**Homo sapiens NEDD4-binding protein 1 (N4BP1) [O75113] (entries 1 to 166 of 332)**

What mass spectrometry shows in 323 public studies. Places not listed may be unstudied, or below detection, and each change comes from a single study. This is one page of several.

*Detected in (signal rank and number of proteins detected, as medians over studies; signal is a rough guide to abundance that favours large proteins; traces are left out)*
* HaCaT cells | no. 1600 of 8400 (3 studies, 670 to 3400)
* LP-1 cells | no. 1600 of 8100 (1 study)
* BT-474 cells | no. 1600 of 7700 (2 studies, 1100 to 2100)
* OPM-2 cells | no. 1700 of 8100 (1 study)
* T24 cells | no. 1800 of 7700 (2 studies, 1000 to 2500)
* HaCaT cells (Homo sapiens with Human alphaherpesvirus 1) | no. 1700 of 5800 (1 study)
* JJN-3 cells | no. 2200 of 8400 (1 study)
* organotypic epidermis | no. 2000 of 6700 (1 study)
* HT-29 cells | no. 2200 of 8300 (2 studies, 1600 to 2800)
* RC-K8 cells | no. 2200 of 7800 (1 study)
* EBC-1 cells | no. 2100 of 7100 (1 study)
* SCaBER cells | no. 1900 of 5400 (1 study)
* urothelial cells (Homo sapiens with BK polyomavirus) | no. 2400 of 7500 (1 study)
* urothelial cells | no. 2400 of 7500 (1 study)
* NCI-H1975 cells | no. 2500 of 7900 (1 study)
* KBM-7 cells | no. 2500 of 7500 (1 study)
* monocyte-derived macrophages | no. 2300 of 6200 (2 studies, 2200 to 2300)
* SK-MEL-147 cells | no. 2600 of 8000 (1 study)
* blastocyst | no. 2200 of 5800 (1 study)
* NB1 cells | no. 2700 of 8300 (2 studies, 1100 to 4300)
* metastatic pancreatic ductal adenocarcinoma tumor | no. 2500 of 7000 (1 study)
* embryoid bodies | no. 2600 of 7200 (1 study)
* MCF10A cells | no. 2600 of 7200 (3 studies, 1100 to 4600)
* cultured breast cell line | no. 2600 of 6900 (1 study)
* iPSC-derived neural cells | no. 2900 of 8300 (1 study)
* iPSC-derived neuronal cells | no. 2800 of 7600 (1 study)
* soleus muscle | no. 2400 of 5800 (1 study)
* LM2 cells | no. 2800 of 7400 (1 study)
* OCI-Ly1 cells | no. 2900 of 7900 (1 study)
* neutrophils | no. 1900 of 3200 (3 studies, 1900 to 2700)
* iPSC-derived cortical neurons | no. 2300 of 4600 (1 study)
* blood neutrophils | no. 2200 of 4200 (4 studies, 2000 to 2300)
* monocyte-derived mature dendritic cells (Homo sapiens with Human alphaherpesvirus 2) | no. 2100 of 3900 (1 study)
* DLD-1 cells | no. 3200 of 9300 (2 studies, 1400 to 5100)
* LS1034 cells | no. 3000 of 7900 (1 study)
* iPSC-derived microglia | no. 2800 of 6500 (1 study)
* monocyte-derived mature dendritic cells | no. 2100 of 3900 (1 study)
* Caco-2 cells | no. 2900 of 7100 (2 studies, 1200 to 4700)
* MV4-11 cells | no. 3200 of 8400 (2 studies, 1300 to 5100)
* SCC13 cells | no. 2300 of 4400 (1 study)
* osteosarcoma cells | no. 3000 of 7100 (1 study)
* MDA-MB-231-LM2 cells | no. 2700 of 5600 (1 study)
* DKFZ-BT66 cells | no. 2700 of 5700 (1 study)
* NALM-6 cells | no. 3200 of 8100 (1 study)
* bone marrow mesenchymal stem cells | no. 3000 of 7100 (1 study)
* monocyte-derived mature dendritic cells (Homo sapiens with Human alphaherpesvirus 1) | no. 2300 of 3900 (1 study)
* MM.1S cells | no. 3200 of 7600 (2 studies, 2100 to 4300)
* cancer cell lines | no. 3000 of 6900 (2 studies, 2200 to 3800)
* foreskin fibroblasts | no. 3100 of 7200 (1 study)
* D283 Med cells | no. 3600 of 9600 (1 study)
* RKO cells | no. 3100 of 7300 (3 studies, 2700 to 4300)
* fibroblasts (Homo sapiens with Murine respirovirus) | no. 3100 of 7300 (1 study)
* fibroblasts | no. 3100 of 7300 (1 study)
* THP-1 macrophages | no. 2900 of 6300 (2 studies, 2700 to 3200)
* MEL202 R625G-DEG cells | no. 3300 of 7900 (1 study)
* mature monocyte-derived dendritic cells (Homo sapiens with human herpesvirus 2) | no. 2300 of 3800 (1 study)
* giant cell tumor of bone cells | no. 3100 of 7000 (1 study)
* LM3 cells | no. 2700 of 5300 (1 study)
* mature monocyte-derived dendritic cells | no. 2300 of 3800 (1 study)
* NCI-H2030 cells | no. 3300 of 7900 (1 study)
* esophagus | no. 2900 of 6000 (1 study)
* A431 cells | no. 3400 of 7900 (1 study)
* BLM cells | no. 3400 of 7700 (1 study)
* DKFZ-BT40 cells | no. 2900 of 5600 (1 study)
* bronchial epithelial cells | no. 2800 of 5500 (1 study)
* T2 cells | no. 2600 of 4700 (1 study)
* HGEK-16 gingival keratinocytes (Homo sapiens with Aggregatibacter actinomycetemcomitans) | no. 2200 of 3300 (1 study)
* THP-1 macrophages (Homo sapiens with Vaccinia virus) | no. 3300 of 7200 (1 study)
* K029A cells | no. 3100 of 6600 (1 study)
* OCI-AML2 cells | no. 2600 of 4400 (1 study)
* RPMI-8226 cells | no. 3100 of 6200 (2 studies, 2900 to 3200)
* T47D cells | no. 2900 of 5600 (1 study)
* blood platelets | no. 2500 of 4100 (1 study)
* Jurkat cells | no. 3300 of 7100 (10 studies, middle half 2700 to 3800)
* mature monocyte-derived dendritic cells (Homo sapiens with human herpesvirus 1) | no. 2400 of 3800 (1 study)
* osteoblasts | no. 3300 of 7100 (1 study)
* head and neck squamous cell carcinoma tumor | no. 3800 of 9200 (1 study)
* HL-60 cells | no. 3000 of 5600 (2 studies, 2500 to 3500)
* OCI-AML3 cells | no. 2600 of 4300 (1 study)
* embryonic stem cells | no. 3600 of 8100 (4 studies, 2100 to 4600)
* HUVEC | no. 3800 of 8900 (2 studies, 1800 to 5800)
* T cells | no. 2900 of 5300 (2 studies, 2800 to 3000)
* SK-MEL-2 cells | no. 3300 of 6600 (1 study)
* BT-20 cells | no. 3700 of 8100 (1 study)
* U2OS cells | no. 3500 of 7500 (8 studies, middle half 3300 to 3900)
* skin | no. 3000 of 5200 (1 study)
* 22Rv1 cells | no. 3200 of 6200 (2 studies, 2500 to 4000)
* CD34+ hematopoietic stem/progenitor cells | no. 3400 of 7000 (1 study)
* HEK293T cells | no. 3600 of 7700 (12 studies, middle half 2500 to 4800)
* SK-BR-3 cells | no. 3100 of 5700 (2 studies, 2900 to 3300)
* subcutaneous adipose tissue | no. 2600 of 3900 (1 study)
* mesenchymal stem cells | no. 3400 of 6900 (2 studies, 2900 to 3900)
* monocytes | no. 2600 of 3900 (1 study)
* SH-SY5Y cells | no. 3800 of 8700 (7 studies, 1300 to 5700)
* HPAC cells | no. 3200 of 6100 (1 study)
* bronchial epithelial cells (Homo sapiens with Severe acute respiratory syndrome-related coronavirus) | no. 3100 of 5400 (1 study)
* LS180 cells | no. 4300 of 11000 (1 study)
* macrophages | no. 2600 of 3900 (1 study)
* iPSC-derived cardiomyocytes | no. 4000 of 8800 (2 studies, 1900 to 6000)
* breast tumor | no. 3500 of 6700 (1 study)
* HepG2 cells | no. 3800 of 8000 (4 studies, 1600 to 4900)
* lung | no. 4200 of 9800 (2 studies, 3400 to 5100)
* nasal mucosa | no. 2700 of 4000 (1 study)
* lentoid bodies | no. 4000 of 8700 (1 study)
* Kasumi-1 cells | no. 2800 of 4200 (1 study)
* T-ALL cells | no. 3700 of 7500 (1 study)
* HCCLM3 cells | no. 3300 of 5800 (1 study)
* testis | no. 3300 of 5700 (1 study)
* A375 cells | no. 3900 of 8000 (5 studies, 3100 to 5400)
* skin organoid epidermis | no. 3700 of 7100 (1 study)
* memory T cells | no. 3200 of 5500 (1 study)
* SNU-C5 cells (Homo sapiens with Escherichia coli) | no. 4200 of 9100 (1 study)
* LNCaP AI cells | no. 3600 of 6700 (1 study)
* MFM223 and MDA-MB-231 cells | no. 3600 of 6900 (1 study)
* HFFF-TERT fibroblasts (Homo sapiens with Human betaherpesvirus 5) | no. 3900 of 7800 (1 study)
* cerebral organoids | no. 3800 of 7500 (3 studies, 3700 to 4200)
* SNU-C5 cells | no. 3900 of 8000 (1 study)
* HFFF-TERT fibroblasts (Homo sapiens with Vaccinia virus) | no. 3700 of 7200 (1 study)
* bronchial epithelial cells (Homo sapiens with Severe acute respiratory syndrome coronavirus 2) | no. 3200 of 5400 (1 study)
* TEX cells | no. 3700 of 6800 (1 study)
* SW1990 cells | no. 3700 of 7000 (1 study)
* synovial membrane | no. 3700 of 7000 (1 study)
* pluripotent stem cells | no. 3400 of 5600 (1 study)
* MIA PaCa-2 cells | no. 3600 of 6500 (6 studies, 2400 to 5000)
* MDA-MB-468 cells | no. 3700 of 6700 (3 studies, 2700 to 3900)
* sperm | no. 3700 of 6800 (2 studies, 3400 to 4000)
* MOLT-4 cells | no. 3400 of 5600 (2 studies, 3200 to 3600)
* SK-MEL-28 cells | no. 4700 of 11000 (1 study)
* Huh7 cells | no. 4300 of 8700 (4 studies, 1500 to 5700)
* cardiac organoids | no. 3700 of 6600 (1 study)
* HFFF-TERT fibroblasts (Homo sapiens with human cytomegalovirus) | no. 3900 of 7300 (1 study)
* midbrain organoids | no. 3700 of 6300 (1 study)
* Merkel cell carcinoma xenograft tumor (Homo sapiens with Mus musculus) | no. 4800 of 11000 (1 study)
* induced neurons | no. 4100 of 7600 (3 studies, 2400 to 4700)
* HCT116 cells | no. 4100 of 7600 (8 studies, middle half 3700 to 4300)
* A549 cells | no. 4200 of 8100 (7 studies, 1400 to 5400)
* peripheral blood mononuclear cells | no. 3700 of 6300 (3 studies, 2600 to 4400)
* MDA-MB-231 cells | no. 4100 of 7700 (7 studies, 2500 to 6000)
* NCI-H1568 cells | no. 4000 of 7200 (1 study)
* CD4+CCR6+ T cells | no. 3300 of 5000 (1 study)
* MRC-5 cells | no. 3600 of 5900 (1 study)
* NT2-D1 cells | no. 3300 of 4800 (1 study)
* K562 cells | no. 4100 of 7300 (11 studies, middle half 2500 to 4500)
* Ishikawa cells | no. 3900 of 6800 (1 study)
* DAOY cells | no. 4000 of 7000 (1 study)
* HMy2.C1R cells | no. 4200 of 7700 (1 study)
* 1BR3-hTERT cells | no. 4100 of 7400 (1 study)
* SW620 cells | no. 4100 of 7300 (2 studies, 4000 to 4300)
* bone marrow plasma cells | no. 3700 of 5900 (1 study)
* lymphoma cell lines | no. 4600 of 9100 (1 study)
* MRC-5 cells (Homo sapiens with Simian adenovirus Y25 with Severe acute respiratory syndrome coronavirus 2) | no. 3700 of 5900 (1 study)
* ARPE-19 cells | no. 4400 of 8300 (1 study)
* U-87 MG cells | no. 4200 of 7400 (1 study)
* naive T cells | no. 3600 of 5400 (1 study)
* MCF-7 cells | no. 4200 of 7400 (9 studies, middle half 3800 to 5200)
* SaOS-2 cells | no. 4100 of 7000 (1 study)
* HFFF2 cells (Homo sapiens with Human betaherpesvirus 5) | no. 4000 of 6800 (1 study)
* SK-N-BE(2) cells | no. 4300 of 7600 (1 study)
* BT-549 cells | no. 4200 of 7500 (1 study)
* 1321N1 cells | no. 5100 of 11000 (1 study)
* MD55A3 cells | no. 4300 of 7700 (1 study)
* vertebra bone marrow | no. 3600 of 5400 (1 study)
* U937 cells | no. 4100 of 6800 (2 studies, 4000 to 4200)
* pelvis bone marrow | no. 3600 of 5500 (1 study)
* HT-1080 cells | no. 4600 of 8900 (1 study)
* placenta barrier model | no. 4200 of 7000 (1 study)